KHSRP KH-type splicing regulatory protein in Sus scrofa [A0A286ZY30]

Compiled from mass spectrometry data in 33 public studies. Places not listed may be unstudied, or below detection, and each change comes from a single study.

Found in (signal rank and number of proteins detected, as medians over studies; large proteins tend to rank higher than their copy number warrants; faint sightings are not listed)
* IPEC-J2 cells (Sus scrofa with Salmonella enterica); rank 81 of 2100 (1 study)
* IPEC-J2 cells; rank 82 of 2000 (1 study)
* pancreatic ductal organoids; rank 330 of 8300 (1 study)
* airway leukocytes; rank 200 of 2400 (1 study)
* pancreas; rank 400 of 6500 (2 studies, 380 to 430)
* endometrium; rank 370 of 5100 (1 study)
* peripheral blood mononuclear cells; rank 330 of 2800 (1 study)
* granulosa cells; rank 420 of 3700 (2 studies, 160 to 680)
* lung lower lobe; rank 420 of 3200 (1 study)
* longissimus dorsi muscle; rank 550 of 5100 (1 study)
* right ventricle; rank 580 of 5000 (1 study)
* lung upper lobe; rank 450 of 2900 (1 study)
* left ventricle; rank 600 of 5000 (1 study)
* lung; rank 580 of 4600 (1 study)
* left atrium; rank 640 of 5200 (1 study)
* lung; rank 580 of 4200 (2 studies, 260 to 890)
* breast; rank 410 of 2200 (1 study)
* right atrium; rank 660 of 5200 (1 study)
* skeletal muscle; rank 260 of 780 (1 study)
* anterior pituitary cells; rank 830 of 6400 (1 study)
* ileum; rank 650 of 3300 (1 study)
* jejunum (Sus scrofa domesticus with Porcine epidemic diarrhea virus); rank 430 of 1300 (1 study)
* duodenum; rank 750 of 3500 (1 study)
* liver; rank 800 of 3700 (2 studies, 640 to 950)
* cecum; rank 820 of 3500 (1 study)
* pituitary gland; rank 1100 of 6400 (1 study)
* proximal colon; rank 840 of 3500 (1 study)
* cerebral cortex; rank 1000 of 4600 (1 study)
* distal colon; rank 860 of 3200 (1 study)
* jejunum; rank 570 of 1300 (1 study)
* artery; rank 760 of 2100 (1 study)
* oocytes; rank 780 of 1700 (1 study)
* glomerulus; rank 760 of 1400 (1 study)
* jejunum; rank 1200 of 3500 (1 study)
* caudate nucleus; rank 1500 of 5100 (1 study)
* fermented sausage (Sus scrofa with Lactococcus lactis); rank 1100 of 1900 (1 study)
* skeletal muscle; rank 1500 of 3000 (1 study)
* heart left ventricle; rank 1900 of 3500 (1 study)
* stomach pylorus; rank 1800 of 3000 (1 study)
* heart; rank 1600 of 2400 (1 study)
* kidney; rank 2000 of 3300 (1 study)

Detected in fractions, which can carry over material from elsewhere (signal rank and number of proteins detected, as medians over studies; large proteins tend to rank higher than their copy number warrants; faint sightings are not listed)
* heart, extracellular matrix; rank 94 of 530 (1 study)
* kidney, cytosol; rank 170 of 1600 (1 study)
* liver, cytosol; rank 190 of 1300 (1 study)
* breast, decellularized extracellular matrix; rank 240 of 1300 (1 study)
* gastric parietal cells, tubulovesicles; rank 330 of 2400 (1 study)
* artery, decellularized extracellular matrix; rank 380 of 2400 (1 study)

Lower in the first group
* 6 months vs 0 months old, large-body Lijiang pigs, in longissimus dorsi muscle of large-body Lijiang pigs: 2.2× (n=3)